## Caenorhabditis elegans C02F12.5 BPTI/Kunitz inhibitor domain-containing protein C02F12.5 [Q11101]

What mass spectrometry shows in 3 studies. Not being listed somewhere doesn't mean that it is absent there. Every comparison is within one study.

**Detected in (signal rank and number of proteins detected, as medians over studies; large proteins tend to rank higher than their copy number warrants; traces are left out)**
- whole organism	rank 1100 of 2000 (2 studies, 450 to 1700)

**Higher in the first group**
- day 15 vs day 1 of adulthood, wild type [whole adult C. elegans worms]: 2.8-fold (n=4)
- adult day 12 vs adult day 2, both control RNAi [whole adult Caenorhabditis elegans worms fed E. coli HT115]: 3.4-fold (n=5)

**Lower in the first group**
- 200 µg/mL silica nanoparticles vs water mock control [whole 4-day-old adult Caenorhabditis elegans EG1285 unc-47p::GFP GABAergic reporter worms]: 2.5-fold (n=6)